**Glutathione hydrolase 1 proenzyme (GGT1), Homo sapiens [P19440]**

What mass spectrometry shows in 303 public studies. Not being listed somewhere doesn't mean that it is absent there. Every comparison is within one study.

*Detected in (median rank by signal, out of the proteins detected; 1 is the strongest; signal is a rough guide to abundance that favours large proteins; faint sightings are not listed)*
• kidney tubules | #77 of 5000 (1 study)
• uterine fluid | #200 of 2400 (1 study)
• urine | #190 of 2000 (7 studies, 110 to 240)
• kidney | #310 of 3200 (6 studies, 190 to 870)
• bile | #260 of 2000 (2 studies, 130 to 390)
• tubulointerstitium | #210 of 1300 (1 study)
• kidney cortex | #480 of 6200 (1 study)
• amniotic fluid | #270 of 1700 (2 studies, 230 to 310)
• proximal tubular epithelial cells | #550 of 6400 (1 study)
• 22Rv1 cells | #500 of 4900 (3 studies, 250 to 2700)
• kidney tubulointerstitium | #620 of 6800 (1 study)
• semen | #380 of 1800 (1 study)
• VL-17A cells | #720 of 6100 (1 study)
• seminal plasma | #270 of 780 (1 study)
• RPMI-8226 cells | #690 of 4500 (2 studies, 660 to 720)
• pancreas | #930 of 6200 (3 studies, 250 to 1800)
• AMO-1 cells | #880 of 5300 (1 study)
• NCI-H660 cells | #1200 of 9500 (1 study)
• bile duct | #840 of 4600 (1 study)
• feces | #320 of 610 (1 study)
• entorhinal cortex | #960 of 4800 (1 study)
• SW1710 cells | #710 of 2500 (1 study)
• ovarian carcinoma | #950 of 4400 (1 study)
• A549-ACE2 cells | #1200 of 6300 (1 study)
• prostate | #1100 of 4700 (2 studies, 890 to 1300)
• SU.86.86 cells | #1400 of 7900 (1 study)
• Huh7 cells (Homo sapiens with MERS coronavirus) | #1300 of 6900 (1 study)
• A549-ACE2 cells (Homo sapiens with Severe acute respiratory syndrome coronavirus 2) | #1300 of 6300 (1 study)
• sperm | #850 of 2600 (3 studies, 680 to 910)
• Huh7 cells (Homo sapiens with SARS coronavirus) | #1400 of 6500 (1 study)
• A549 cells (Homo sapiens with Influenza A virus) | #1500 of 7100 (4 studies, 560 to 2600)
• iPSC-derived macrophages | #1300 of 5300 (3 studies, 730 to 3400)
• renal proximal tubular epithelial cells | #1500 of 7500 (1 study)
• renal proximal tubular epithelial cells (Homo sapiens with BK polyomavirus) | #1600 of 7500 (1 study)
• 3D bone model | #1000 of 3300 (1 study)
• choroid plexus organoids | #1500 of 6300 (1 study)
• SeAx cells | #1100 of 3500 (1 study)
• liver spheroids | #720 of 1500 (1 study)
• blood neutrophils | #1200 of 4000 (5 studies, 510 to 2800)
• A549 cells (Homo sapiens with Simian adenovirus Y25 with Severe acute respiratory syndrome coronavirus 2) | #1500 of 6400 (1 study)
• kidney tubular epithelial cells | #1900 of 9200 (1 study)
• patient-derived tumoroids | #1600 of 6600 (1 study)
• breast tumor | #1400 of 4900 (3 studies, 1100 to 3200)
• UMRC-2 cells | #980 of 2400 (1 study)
• jejunal mucosa | #1600 of 6400 (1 study)
• Caki-1 cells | #960 of 2200 (1 study)
• feces (microbial community with Homo sapiens) | #820 of 1600 (1 study)
• pancreatic islets | #1600 of 5800 (2 studies, 500 to 2600)
• A549 cells | #1700 of 6500 (20 studies, middle half 1300 to 2000)
• liver | #1500 of 4900 (11 studies, middle half 1100 to 1800)
• H441 cells | #1900 of 7600 (3 studies, 98 to 2300)
• pancreatic stroma | #1000 of 2000 (1 study)
• cervical squamous cell carcinoma cells | #1800 of 6300 (1 study)
• mammary xenograft tumor (Homo sapiens with Mus musculus) | #2000 of 8100 (1 study)
• pancreatic duct-like organoids | #1500 of 4200 (1 study)
• HepG2 cells | #2000 of 7200 (13 studies, middle half 1600 to 2700)
• intestinal organoid monolayers (Homo sapiens with microbial community) | #1900 of 6300 (1 study)
• hESC-derived organoids | #2100 of 7200 (1 study)
• exocrine pancreas | #1900 of 5800 (2 studies, 1000 to 2700)
• exocrine pancreas parenchyma | #1200 of 2500 (1 study)
• T47D cells | #1800 of 5200 (2 studies, 1400 to 2200)
• Huh7 cells (Homo sapiens with Severe acute respiratory syndrome coronavirus 2) | #2100 of 7600 (1 study)
• RCC4 cells | #2000 of 6300 (1 study)
• THP-1 macrophages | #1900 of 5200 (4 studies, 520 to 2300)
• CD4+ T cells | #2300 of 7700 (2 studies, 2100 to 2500)
• HL-60 cells | #2000 of 5700 (1 study)
• T cells | #2000 of 5300 (2 studies, 2000 to 2100)
• Huh7 cells | #2400 of 7400 (9 studies, middle half 2000 to 2800)
• CD4+ CAR-T cells | #2000 of 5100 (1 study)
• ovarian clear cell carcinoma cells | #2300 of 6100 (1 study)
• MM1 cells | #2200 of 5600 (4 studies, 2000 to 3600)
• trophectoderm-like cells | #2700 of 8600 (1 study)
• brainstem | #1900 of 4000 (1 study)
• OCI-AML2 cells | #2000 of 4400 (2 studies, 1600 to 2500)
• BT-20 cells | #2700 of 8100 (1 study)
• QBI-293 cells | #2500 of 7000 (1 study)
• metastatic pancreatic ductal adenocarcinoma tumor | #2500 of 7000 (1 study)
• hepatocytes | #2000 of 4100 (3 studies, 1800 to 2200)
• CD8+ CAR-T cells | #2500 of 6400 (1 study)
• MV4-11 cells | #2500 of 6300 (4 studies, 1200 to 3800)
• THP-1 cells | #2600 of 6100 (10 studies, middle half 1700 to 3600)
• monocyte-derived macrophages | #2500 of 5800 (4 studies, 710 to 3300)
• induced hepatocytes | #2600 of 5900 (1 study)
• N/TERT-1 keratinocytes | #2900 of 6900 (1 study)
• OCI-AML3 cells | #2300 of 4500 (2 studies, 1800 to 2900)
• blood platelets | #2200 of 4100 (1 study)
• jejunal enterocytes | #2700 of 6200 (1 study)
• induced neurons | #3100 of 7600 (1 study)
• jejunal enteroids | #2900 of 6700 (1 study)
• LNCaP cells | #2800 of 6300 (4 studies, 2000 to 4000)
• U1 cells (Homo sapiens with Human immunodeficiency virus 1) | #2800 of 6400 (1 study)
• spleen | #2000 of 3200 (1 study)
• Calu-3 cells | #3000 of 7400 (1 study)
• pancreatic cancer cells | #2700 of 5900 (2 studies, 2000 to 3500)
• breast | #2900 of 6600 (2 studies, 2600 to 3200)
• Caco-2 cells (Homo sapiens with Severe acute respiratory syndrome coronavirus 2) | #2800 of 6300 (2 studies, 1700 to 4000)
• cerebral cortex | #2800 of 6100 (2 studies, 2300 to 3300)
• NB4 cells | #2800 of 6000 (1 study)
• hepatocyte spheroids | #2200 of 3700 (1 study)
• BT-549 cells | #3100 of 7000 (1 study)
• colon | #2600 of 4800 (1 study)
• AML cells | #3100 of 6600 (1 study)
• MDA-MB-231 cells | #3200 of 7000 (3 studies, 1100 to 5000)
• U937 cells | #2900 of 5800 (5 studies, 2100 to 3400)
• tumor | #3000 of 6200 (1 study)
• craniopharyngioma | #2300 of 3600 (1 study)
• bronchoalveolar lavage fluid | #2600 of 4600 (1 study)
• substantia nigra | #2800 of 5200 (1 study)
• kidney organoids | #2300 of 3500 (1 study)
• LP-1 cells | #3600 of 8100 (1 study)
• prostate cancer organoids | #3400 of 7100 (1 study)
• LS180 cells | #4200 of 11000 (1 study)
• PLB-985 cells | #3100 of 5900 (1 study)
• OPM-2 cells | #3700 of 8100 (1 study)
• Calu-3 cells (Homo sapiens with Severe acute respiratory syndrome coronavirus 2) | #3500 of 7400 (2 studies, 3400 to 3700)
• KG-1 cells | #3200 of 6000 (1 study)
• thoracic aorta | #3400 of 6800 (1 study)
• LPS141 cells | #3400 of 6600 (1 study)
• MCF7 cells | #3700 of 7900 (2 studies, 2600 to 4900)
• rectal cancer | #2700 of 4000 (1 study)
• SW1463 cells | #3900 of 8600 (1 study)
• DLD-1 cells | #3800 of 8100 (2 studies, 3800 to 3900)
• colon goblet cells | #3600 of 6800 (1 study)
• CA1 region of hippocampus | #3200 of 5300 (1 study)
• temporal cortex | #2900 of 4300 (1 study)
• SD-1 cells | #3400 of 5700 (1 study)
• 293T cells (Homo sapiens with Severe acute respiratory syndrome coronavirus 2) | #3900 of 7600 (1 study)
• lung | #3400 of 5800 (3 studies, 2800 to 5500)
• iPSC-derived cardiomyocytes | #4200 of 8800 (2 studies, 2700 to 5600)
• HPAF-II cells | #3200 of 4900 (1 study)
• SKM-1 cells | #3600 of 6000 (1 study)
• cardiac endothelial cells | #4300 of 8400 (1 study)
• A549 cells (Homo sapiens with Human adenovirus C serotype 5) | #3500 of 5600 (1 study)
• GSC456 glioblastoma stem cells | #3900 of 7000 (1 study)
• 293T cells | #4100 of 7600 (1 study)
• HEK293 cells | #4100 of 7500 (7 studies, 1300 to 5700)
• SET-2 cells | #3700 of 5900 (1 study)
• induced pluripotent stem cells | #4200 of 7800 (3 studies, 3200 to 5600)
• skin tumor | #3800 of 6500 (1 study)
• Caco-2 cells | #4100 of 7400 (1 study)
• right atrium | #3500 of 5200 (1 study)
• kidney endothelial cells | #4500 of 8500 (1 study)
• HCCLM3 cells | #3900 of 5800 (1 study)
• ME-1 cells | #3900 of 5800 (1 study)
• colorectal tumor | #5100 of 10000 (1 study)
• lymphoma cell lines | #4900 of 9100 (1 study)
• prefrontal cortex | #4800 of 8500 (1 study)
• pancreatic neuroendocrine neoplasm | #4300 of 7000 (1 study)
• melanoma | #4500 of 7300 (1 study)
• MDA-MB-468 cells | #4900 of 8800 (2 studies, 3200 to 6600)
• white matter | #4400 of 6900 (1 study)
• MIA PaCa-2 cells | #4700 of 7700 (2 studies, 3900 to 5500)
• HFFF-TERT fibroblasts (Homo sapiens with Human betaherpesvirus 5) | #4900 of 7800 (1 study)
• lung endothelial cells | #5200 of 8500 (1 study)
• placenta barrier model | #4700 of 7000 (1 study)
• KBM-7 cells | #5000 of 7500 (1 study)
• colon organoids | #5100 of 7500 (1 study)
• K562 cells | #5200 of 7700 (3 studies, 4000 to 5500)
• HCT116 cells | #5800 of 9600 (2 studies, 4700 to 6900)
• cholangiocytes | #5200 of 7500 (1 study)
• HMy2.C1R cells | #5300 of 7700 (1 study)
• SK-MEL-28 cells | #6400 of 11000 (1 study)
• HT-29 cells | #6000 of 9400 (2 studies, 5700 to 6300)

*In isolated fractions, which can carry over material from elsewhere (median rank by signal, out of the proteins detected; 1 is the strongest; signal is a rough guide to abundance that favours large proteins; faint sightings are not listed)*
• amniotic fluid, extracellular vesicles | #6 of 4100 (2 studies, 4 to 7)
• RPMI 8226 cells, cell surface | #32 of 3400 (1 study)
• THP-1 cells, cell surface | #17 of 540 (1 study)
• myeloma cell lines, cell surface | #29 of 850 (1 study)
• AMO-1 cells, cell surface | #62 of 3000 (2 studies, 32 to 91)
• CD14+ monocytes, cell surface | #29 of 500 (1 study)
• A549 cells, early endosomes (Homo sapiens with Influenza A virus) | #130 of 7400 (1 study)
• endometrial tumor, extracellular vesicles | #51 of 900 (1 study)
• A549 cells, late endosomes (Homo sapiens with Influenza A virus) | #150 of 7200 (1 study)
• L363 cells, cell surface | #100 of 3000 (1 study)
• urine, extracellular vesicles | #73 of 1500 (9 studies, middle half 32 to 140)
• P493-6 cells, membranes | #110 of 2700 (1 study)
• monocytes, cell surface | #68 of 500 (1 study)
• kidney tubulointerstitium, cellular fraction | #140 of 2000 (1 study)
• plasma cells, cell surface | #200 of 3500 (1 study)
• MM.1S cells, cell surface | #180 of 2900 (1 study)
• glioma cells, extracellular vesicles | #110 of 980 (1 study)
• 786-O cells, extracellular vesicles | #97 of 690 (1 study)
• N/TERT keratinocytes, cell surface | #220 of 2800 (1 study)
• MT-2 cells, extracellular vesicles (Homo sapiens with human T-lymphotropic virus 1) | #100 of 570 (1 study)
• CD4+ T cells, cell surface | #95 of 420 (1 study)
• ARH-77 cells, cell surface | #230 of 2500 (1 study)
• PLB-985 cells, extracellular vesicles (Homo sapiens with Aspergillus fumigatus) | #190 of 1500 (1 study)
• PLB-985 cells, extracellular vesicles | #200 of 1500 (1 study)
• cerebral cortex, microvessels | #560 of 6100 (1 study)
• HFFF-TERT fibroblasts, cell surface | #310 of 1900 (2 studies, 270 to 350)
• nasal epithelial cells, mucus | #520 of 4000 (1 study)
• HaCaT cells, cell surface | #280 of 1100 (1 study)
• metastatic melanoma tissue, extracellular vesicles | #710 of 6000 (1 study)
• HF-TERT fibroblasts, cell surface (Homo sapiens with human cytomegalovirus) | #400 of 1700 (1 study)
• bronchial epithelial cells, mucus | #610 of 4000 (1 study)
• primary NK cells, extracellular vesicles | #520 of 1700 (1 study)
• T128 cells, cell surface | #810 of 2800 (1 study)
• white matter, extracellular vesicles | #980 of 3500 (1 study)

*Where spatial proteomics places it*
• plasma membrane | U2OS cells, THP-1 cells, A549 cells

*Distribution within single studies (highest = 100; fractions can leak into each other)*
• kidney cancer cell lines 100, liver cancer cell lines 47, biliary tract cancer cell lines 43, prostate cancer cell lines 21, down to thyroid cancer cells 5
• SK-BR-3 cells 100, LCC2 cells 21, HCC70 cells 15, HCC1569 cells 13, down to MCF7 cells 10
• HCC1419 cells 100, T47D cells 38, HCC38 cells 35, MDA-MB-157 cells 23, down to MCF7 cells 14
• HCC2157 cells 100, HCC1937 cells 15, MDA-MB-453 cells 14, MDA-MB-231 cells 13, down to SUM185PE cells 11
• HL-60 cells 100, MM1 cells 93, OCI-AML2 cells 70, OCI-AML3 cells 56, down to SIG-M5 cells 7
• TALL-104 cells 100, HPB-ALL cells 45, CCRF-SB cells 44, P12-ICHIKAWA cells 41, down to COG-LL-402h cells 1
• SU.86.86 cells 100
• Caco-2 cells membranes 100, SK-BR-3 cells membranes 98
• HuH-6 cells 100, PLC/PRF/5 cells 47, HepG2 cells 44, Huh7 cells 28, down to HLF cells 1
• Huh-6 cells 100, PLC/PRF/5 cells 46, HepG2 cells 44, Huh7 cells 28, down to HLF cells 1
• NOMO-1 cells 100, K562 cells 33

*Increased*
• actinomycin D + nutlin-3a vs untreated, in human A549 lung carcinoma cells (lysate): 2.9-fold (n=3)
• bleomycin (60 ug/mL, 72 h) vs DMSO control, in human A549 lung adenocarcinoma cells: 1.9-fold (n=5)
• HIV-1 and SARS-CoV-2 co-infection vs mock, in primary human brain astrocytes cultured from healthy cortical tissue: 1.4-fold (n=3)
• goblet cells vs stem cells, in goblet cells of human colon organoids grown in vitro vs stem cells of human colon organoids grown in vitro: 1.7-fold (n=3)
• STM METTL3 inhibitor vs DMSO, in cultured human cells: 1.8-fold (n=4)
• cerebral amyloid angiopathy vs non-demented controls (Braak 0-3), in frontal cortex tissue homogenates from human donors: 1.6-fold (n=5)
• gefitinib-resistant HCC827/GR vs parental HCC827, in human HCC827 lung adenocarcinoma cells: 23-fold (n=3)
• COX6B1 knockout vs wild type, in human HEK293 cells: 3.2-fold (n=3)
• ATP5F1B knockout vs wild type, in human HEK293 cells: 2.8-fold (n=3)
• SDHA knockout vs control, in human HEK293 cells: 2-fold (n=3)
• hypoxia (1% O2, 1 week) vs normoxia (21% O2), in human HEK293 wild-type cells: 1.6-fold (n=3)
• 14 days on 2D polystyrene vs day 0, in CD34-positive hematopoietic stem cells from mobilized peripheral blood of healthy donors, expanded in vitro: 5.6-fold (n=4)
• 14 days on 3D PDMS scaffolds vs day 0, in CD34-positive hematopoietic stem cells from mobilized peripheral blood of healthy donors, expanded in vitro: 7.6-fold (n=4)
• RSL3 vs vehicle (DMSO), in human HT-1080 fibrosarcoma cells: 1.6-fold (n=3)
• 10 mM FAC vs untreated, in human Huh7 hepatoma cells: 1.7-fold (n=4)
• induced hepatocytes vs iPSCs, both control, in induced hepatocytes differentiated from human iPSCs in culture vs human induced pluripotent stem cells: 2.9-fold (n=5)
• iPSC 201B7 vs parental dermal fibroblasts, in human induced pluripotent stem cells 201B7 vs human dermal fibroblasts HDF1388 in culture: 1.8-fold (n=3)
• day 4 of differentiation vs day 0 iPSCs, in human Ff-I01 iPSCs differentiated into hepatocyte-like cells in 2D culture: 1.8-fold (n=2)
• day 7 of differentiation vs day 0 iPSCs, in human Ff-I01 iPSCs differentiated into hepatocyte-like cells in 2D culture: 2-fold (n=3)
• day 9 of differentiation vs day 0 iPSCs, in human Ff-I01 iPSCs differentiated into hepatocyte-like cells in 2D culture: 2.9-fold (n=3)
• day 11 of differentiation vs day 0 iPSCs, in human Ff-I01 iPSCs differentiated into hepatocyte-like cells in 2D culture: 3.6-fold (n=3); this study has 3 more such comparisons
• 10 nM R1881 vs ethanol vehicle, in human LNCaP cells grown in charcoal-stripped serum medium: 2.3-fold (n=3)
• CD44 siRNA knockdown vs control, in human MDA-MB-231 breast cancer cells: 1.5-fold (n=3)
• palbociclib (7 days) vs DMSO, in serum-containing medium, in human MDA-MB-231 breast cancer cells: 2.1-fold (n=2)
• palbociclib (7 days) vs DMSO, serum-free medium for the last 24 h, in human MDA-MB-231 breast cancer cells: 1.6-fold (n=3)
• doxycycline-induced CDS2 knockout vs DMSO vehicle, in human OMM2.5 uveal melanoma cells expressing Cas9 with a doxycycline-inducible CDS2 sgRNA: 1.5-fold (n=3)
• day 3 vs day 0 of neuronal induction, 2D culture, in human ReNcell neural stem cells differentiated into neurons: 2.5-fold (n=2)
• day 8 vs day 0 of neuronal induction, 2D culture, in human ReNcell neural stem cells differentiated into neurons: 3.6-fold (n=2)
• day 18 vs day 0 of neuronal induction, 2D culture, in human ReNcell neural stem cells differentiated into neurons: 3.4-fold (n=2)
• day 3 vs day 0 of neuronal induction, 3D culture, in human ReNcell neural stem cells differentiated into neurons: 2.3-fold (n=2); this study has 2 more such comparisons
• SW620 vs SW480 cells, in human SW620 colorectal adenocarcinoma cells vs human SW480 colorectal adenocarcinoma cells: 1.6-fold (n=3)
• semantic dementia vs non-demented controls, in laser-microdissected grey matter of temporal cortex from human post-mortem brain: 1.6-fold (n=22)
• aging vs control, in human WI-38 fibroblast cells: 4.1-fold

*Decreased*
• ITM2B knockdown vs control, in migrasomes purified from human 786-O renal carcinoma cells: 1.8-fold (n=3)
• adrenocortical tumour vs normal adrenal tissue, in adrenal gland tissue from children: 3.4-fold (n=32)
• nsp15 H235A EndoU mutant vs wild-type SARS-CoV-2 (72 h), in human stem cell-derived lung alveolar type II epithelial cells: 1.5-fold (n=3)
• about 26 weeks vs about 20 weeks of gestation, in albumin-depleted amniotic fluid from pregnant women: 2.6-fold (n=7)
• about 31-33 weeks vs about 20 weeks of gestation, in albumin-depleted amniotic fluid from pregnant women: 3.7-fold (n=7)
• term vs second trimester gestation, in extracellular vesicles isolated from human amniotic fluid: 19-fold (n=6)
• 4 months after COVID-19 vs acute phase, in serum from human adults depleted of abundant proteins: 2.6-fold (n=16)
• development group (neonates and infants) vs children and adults, in brain microvessels isolated from post-mortem human cortex: 1.9-fold (n=10)
• neoplastic parenchyma vs histologically healthy acinar parenchyma, in microdissected parenchymal regions of pancreas from pancreatic ductal adenocarcinoma patients: 4-fold (n=9)
• 10 mM FAC with copper vs 10 mM FAC alone, in human Huh7 hepatoma cells: 1.7-fold (n=4)
• JC polyomavirus infection (day 21) vs mock infection, in small extracellular vesicles from the supernatant of human iPSC-derived astrocytes: 1.9-fold (n=4)
• ATP6V1E1 knockdown vs non-targeting control, in lysosomes isolated by Lyso-IP from human K562 CRISPRi cells (total lysosomal extract): 1.4-fold (n=3)
• squamous cell carcinoma vs adenocarcinoma, in early-stage non-small cell lung cancer tumours: 1.5-fold (n=32)
• large cell neuroendocrine carcinoma vs adenocarcinoma, in early-stage non-small cell lung cancer tumours: 1.5-fold (n=10)
• stimulation (anti-CD3/CD28, IL-12, IL-18, 18 h) vs IL-2 only, in IL-2 expanded human MAIT cells isolated from blood and cultured: 1.5-fold (n=4)
• CD44 siRNA knockdown vs control, in human MDA-MB-468 breast cancer cells: 1.3-fold (n=3)
• EZH2 inhibitor vs DMSO, in human OCI-Ly8 diffuse large B cell lymphoma cells: 1.6-fold (n=4)
• rosiglitazone vs DMSO (8 days), in in vitro differentiated human SGBS adipocytes: 2.3-fold (n=3)
• 10 µM TBBPS vs DMSO (8 days), in in vitro differentiated human SGBS adipocytes: 2.6-fold (n=4)
• 10 µM TCBPA vs DMSO (8 days), in in vitro differentiated human SGBS adipocytes: 2-fold (n=4)
• recipients 4 weeks after transplantation vs donors before transplantation, in urine of people in living kidney transplantation: 2.1-fold (n=23)

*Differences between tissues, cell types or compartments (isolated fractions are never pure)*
• membrane/organelle fraction vs cytosol, resting cells, in Homo sapiens CD4+ T cells: 3.7-fold higher (n=3)
• isolated cerebral vessels vs bulk cortical tissue, in cortical brain tissue of healthy adult humans: 17-fold higher (n=4)
• HepG2 cells vs PH5CH hepatocytes, in Homo sapiens: quantified only in HepG2 (n=3)
• ductal organoids vs exocrine tissue, in Homo sapiens: 8.7-fold lower (n=2)
• islets vs exocrine tissue, non-pregnant, in Homo sapiens: 1.9-fold lower (n=6)
• PC3 vs 22RV1 cells, both vehicle controls in full medium, in Homo sapiens: quantified only in 22RV1 control (n=2)